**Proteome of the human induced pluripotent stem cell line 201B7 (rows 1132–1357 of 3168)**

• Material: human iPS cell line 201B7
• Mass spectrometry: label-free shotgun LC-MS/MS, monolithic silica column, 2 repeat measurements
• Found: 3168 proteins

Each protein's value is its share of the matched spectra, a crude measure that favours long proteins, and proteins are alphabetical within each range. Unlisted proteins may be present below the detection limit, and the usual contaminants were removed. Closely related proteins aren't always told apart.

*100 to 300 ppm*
Gene	Name
AAAS	Aladin
ABRACL	Costars family protein ABRACL
ACADM	Medium-chain specific acyl-CoA dehydrogenase, mitochondrial
ACP1	Low molecular weight phosphotyrosine protein phosphatase
ACTR2	Actin-related protein 2
ADRM1	Proteasomal ubiquitin receptor ADRM1
AFG3L2	Mitochondrial inner membrane m-AAA protease component AFG3L2
AP2M1	AP-2 complex subunit mu
ARHGDIA	Rho GDP-dissociation inhibitor 1
ASCC3	Activating signal cointegrator 1 complex subunit 3
ATAD3A	ATPase family AAA domain-containing protein 3A
ATP6V0D1	V-type proton ATPase subunit d 1
ATXN2L	Ataxin-2-like protein
BCCIP	BRCA2 and CDKN1A-interacting protein
BEND3	BEN domain-containing protein 3
BRIX1	Ribosome biogenesis protein BRX1 homolog
BTF3L4	Transcription factor BTF3 homolog 4
BZW2	eIF5-mimic protein 1
CAPZA2	F-actin-capping protein subunit alpha-2
CARM1	Histone-arginine methyltransferase CARM1
CCAR1	Cell division cycle and apoptosis regulator protein 1
CGN	Cingulin
CHID1	Chitinase domain-containing protein 1
CHMP4B	Charged multivesicular body protein 4b
CHORDC1	Cysteine and histidine-rich domain-containing protein 1
CIAPIN1	Anamorsin
CIRBP	Cold-inducible RNA-binding protein
CKMT1A	Creatine kinase U-type, mitochondrial
CLASP1	CLIP-associating protein 1
CLINT1	Clathrin interactor 1
CLTA	Clathrin light chain A
CNBP	CCHC-type zinc finger nucleic acid binding protein
CNP	2',3'-cyclic-nucleotide 3'-phosphodiesterase
COPS3	COP9 signalosome complex subunit 3
COPS6	COP9 signalosome complex subunit 6
COX4I1	Cytochrome c oxidase subunit 4 isoform 1, mitochondrial
CPSF6	Cleavage and polyadenylation specificity factor subunit 6
CRABP2	Cellular retinoic acid-binding protein 2
CRMP1	Dihydropyrimidinase-related protein 1
CSNK2B	Casein kinase II subunit beta
CSRP2	Cysteine and glycine-rich protein 2
CSTF2	Cleavage stimulation factor subunit 2
CTNNBL1	Beta-catenin-like protein 1
CYCS	Cytochrome c
DAP3	Small ribosomal subunit protein mS29
DAZAP1	DAZ-associated protein 1
DDX27	Probable ATP-dependent RNA helicase DDX27
DDX50	ATP-dependent RNA helicase DDX50
DDX54	ATP-dependent RNA helicase DDX54
DFFA	DNA fragmentation factor subunit alpha
DNAJC7	DnaJ homolog subfamily C member 7
DNTTIP2	Deoxynucleotidyltransferase terminal-interacting protein 2
DSG2	Desmoglein-2
DYNC1I2	Cytoplasmic dynein 1 intermediate chain 2
DYNLRB1	Dynein light chain roadblock-type 1
ECI2	Enoyl-CoA delta isomerase 2
EDC4	Enhancer of mRNA-decapping protein 4
EIF1B	Eukaryotic translation initiation factor 1b
EIF3G	Eukaryotic translation initiation factor 3 subunit G
ELOB	Elongin-B
EPCAM	Epithelial cell adhesion molecule
EPN1	Epsin-1
ERH	Enhancer of rudimentary homolog
ESRP1	Epithelial splicing regulatory protein 1
EWSR1	RNA-binding protein EWS
EXOSC10	Exosome complex component 10
EXOSC2	Exosome complex component RRP4
EXOSC8	Exosome complex component RRP43
FDPS	Farnesyl pyrophosphate synthase
FKBP1A	Peptidyl-prolyl cis-trans isomerase FKBP1A
FLAD1	FAD synthase
FLOT2	Flotillin-2
FTO	Alpha-ketoglutarate-dependent dioxygenase FTO
GATD3	Glutamine amidotransferase-like class 1 domain-containing protein 3, mitochondrial
GET3	ATPase GET3
GFM1	Elongation factor G, mitochondrial
GIGYF2	GRB10-interacting GYF protein 2
GMFB	Glia maturation factor beta
GNAI3	Guanine nucleotide-binding protein G(i) subunit alpha-3
GNB2	Guanine nucleotide-binding protein G(I)/G(S)/G(T) subunit beta-2
GRB2	Growth factor receptor-bound protein 2
GRWD1	Glutamate-rich WD repeat-containing protein 1
GTF2F2	General transcription factor IIF subunit 2
HADH	Hydroxyacyl-coenzyme A dehydrogenase, mitochondrial
HBS1L	HBS1-like protein
HECTD1	E3 ubiquitin-protein ligase HECTD1
HEXB	Beta-hexosaminidase subunit beta
HMBS	Porphobilinogen deaminase
HNRNPH2	Heterogeneous nuclear ribonucleoprotein H2
HNRNPLL	Heterogeneous nuclear ribonucleoprotein L-like
HSBP1	Heat shock factor-binding protein 1
ISOC2	Isochorismatase domain-containing protein 2
IST1	IST1 homolog
JUP	Junction plakoglobin
KAT7	Histone acetyltransferase KAT7
LAMP1	Lysosome-associated membrane glycoprotein 1
LGALS3BP	Galectin-3-binding protein
LMAN1	Protein ERGIC-53
LRP1	Prolow-density lipoprotein receptor-related protein 1
LSS	Lanosterol synthase
LUZP1	Leucine zipper protein 1
LYPLA2	Acyl-protein thioesterase 2
MAPK1	Mitogen-activated protein kinase 1
MCCC2	Methylcrotonoyl-CoA carboxylase beta chain, mitochondrial
MCU	Calcium uniporter protein, mitochondrial
METAP1	Methionine aminopeptidase 1
METAP2	Methionine aminopeptidase 2
MGST1	Microsomal glutathione S-transferase 1
MRE11	Double-strand break repair protein MRE11
MRPS27	Small ribosomal subunit protein mS27
MRPS31	Small ribosomal subunit protein mS31
MT-CO2	Cytochrome c oxidase subunit 2
NCAPG	Condensin complex subunit 3
NCAPH	Condensin complex subunit 2
NEDD8	Ubiquitin-like protein NEDD8
NOC4L	Nucleolar complex protein 4 homolog
NTPCR	Cancer-related nucleoside-triphosphatase
NUDT5	ADP-sugar pyrophosphatase
NUP188	Nucleoporin NUP188
NUTF2	Nuclear transport factor 2
NXF1	Nuclear RNA export factor 1
OXCT1	Succinyl-CoA:3-ketoacid coenzyme A transferase 1, mitochondrial
OXSR1	Serine/threonine-protein kinase OSR1
PABPC4	Polyadenylate-binding protein 4
PAWR	PRKC apoptosis WT1 regulator protein
PBDC1	Protein PBDC1
PCMT1	Protein-L-isoaspartate(D-aspartate) O-methyltransferase
PCYOX1	Prenylcysteine oxidase 1
PDCD6	Programmed cell death protein 6
PDK3	[Pyruvate dehydrogenase (acetyl-transferring)] kinase isozyme 3, mitochondrial
PEPD	Xaa-Pro dipeptidase
PFDN5	Prefoldin subunit 5
PGLS	6-phosphogluconolactonase
PGM1	Phosphoglucomutase-1
PGM3	Phosphoacetylglucosamine mutase
PICALM	Phosphatidylinositol-binding clathrin assembly protein
PMPCA	Mitochondrial-processing peptidase subunit alpha
PMPCB	Mitochondrial-processing peptidase subunit beta
POLA1	DNA polymerase alpha catalytic subunit
POLDIP3	Polymerase delta-interacting protein 3
POLR2C	DNA-directed RNA polymerase II subunit RPB3
POU5F1	POU domain, class 5, transcription factor 1
PPP1R7	Protein phosphatase 1 regulatory subunit 7
PPP2R5D	Serine/threonine-protein phosphatase 2A 56 kDa regulatory subunit delta isoform
PPP4C	Serine/threonine-protein phosphatase 4 catalytic subunit
PPP5C	Serine/threonine-protein phosphatase 5
PRP4K	Serine/threonine-protein kinase PRP4 homolog
PRPF31	U4/U6 small nuclear ribonucleoprotein Prp31
PSMB6	Proteasome subunit beta type-6
PSMG1	Proteasome assembly chaperone 1
PTCD3	Small ribosomal subunit protein mS39
PWP2	Periodic tryptophan protein 2 homolog
PYGB	Glycogen phosphorylase, brain form
RAB10	Ras-related protein Rab-10
RAB14	Ras-related protein Rab-14
RAB18	Ras-related protein Rab-18
RAB34	Ras-related protein Rab-34
RAB3B	Ras-related protein Rab-3B
RAP1B	Ras-related protein Rap-1b
RBM28	RNA-binding protein 28
RBPMS	RNA-binding protein with multiple splicing
RO60	RNA-binding protein RO60
RPA2	Replication protein A 32 kDa subunit
RPL29	Large ribosomal subunit protein eL29
RPL35A	Large ribosomal subunit protein eL33
RPL7L1	Ribosomal protein uL30-like
RPRD1A	Regulation of nuclear pre-mRNA domain-containing protein 1A
RPS27	Small ribosomal subunit protein eS27
RRP1B	Ribosomal RNA processing protein 1 homolog B
SALL2	Sal-like protein 2
SARNP	SAP domain-containing ribonucleoprotein
SCP2	Sterol carrier protein 2
SF3A2	Splicing factor 3A subunit 2
SF3B4	Splicing factor 3B subunit 4
SF3B6	Splicing factor 3B subunit 6
SFRP1	Secreted frizzled-related protein 1
SH3GL1	Endophilin-A2
SKIC8	Superkiller complex protein 8
SKP1	S-phase kinase-associated protein 1
SLC1A5	Neutral amino acid transporter B(0)
SLC25A1	Tricarboxylate transport protein, mitochondrial
SLC25A24	Mitochondrial adenyl nucleotide antiporter SLC25A24
SLC25A6	ADP/ATP translocase 3
SLC2A1	Solute carrier family 2, facilitated glucose transporter member 1
SMARCE1	SWI/SNF-related matrix-associated actin-dependent regulator of chromatin subfamily E member 1
SNRPB2	U2 small nuclear ribonucleoprotein B''
SPCS2	Signal peptidase complex subunit 2
SRP9	Signal recognition particle 9 kDa protein
SRSF7	Serine/arginine-rich splicing factor 7
STAT3	Signal transducer and activator of transcription 3
STAU1	Double-stranded RNA-binding protein Staufen homolog 1
STT3A	Dolichyl-diphosphooligosaccharide--protein glycosyltransferase subunit STT3A
SUB1	Activated RNA polymerase II transcriptional coactivator p15
SUMO2	Small ubiquitin-related modifier 2
SURF4	Surfeit locus protein 4
TAF15	TATA-binding protein-associated factor 2N
TBCA	Tubulin-specific chaperone A
TBCB	Tubulin-folding cofactor B
TELO2	Telomere length regulation protein TEL2 homolog
TIA1	Cytotoxic granule associated RNA binding protein TIA1
TM9SF2	Transmembrane 9 superfamily member 2
TMED9	Transmembrane emp24 domain-containing protein 9
TSN	Translin
TSR1	Pre-rRNA-processing protein TSR1 homolog
TTI1	TELO2-interacting protein 1 homolog
TXNDC12	Thioredoxin domain-containing protein 12
UBE2D3	Ubiquitin-conjugating enzyme E2 D3
UBE2O	(E3-independent) E2 ubiquitin-conjugating enzyme
UBE2V1	Ubiquitin-conjugating enzyme E2 variant 1
UBQLN1	Ubiquilin-1
UBTF	Nucleolar transcription factor 1
UBXN7	UBX domain-containing protein 7
UFL1	E3 UFM1-protein ligase 1
UTP15	U3 small nucleolar RNA-associated protein 15 homolog
UTRN	Utrophin
VAC14	Protein VAC14 homolog
VASP	Vasodilator-stimulated phosphoprotein
VAT1L	Synaptic vesicle membrane protein VAT-1 homolog-like
VBP1	Prefoldin subunit 3
VIRMA	Protein virilizer homolog
VRK1	Serine/threonine-protein kinase VRK1
WDR36	WD repeat-containing protein 36
WDR43	WD repeat-containing protein 43
XPNPEP1	Xaa-Pro aminopeptidase 1
ZFR	Zinc finger RNA-binding protein
ZMYND8	MYND-type zinc finger-containing chromatin reader ZMYND8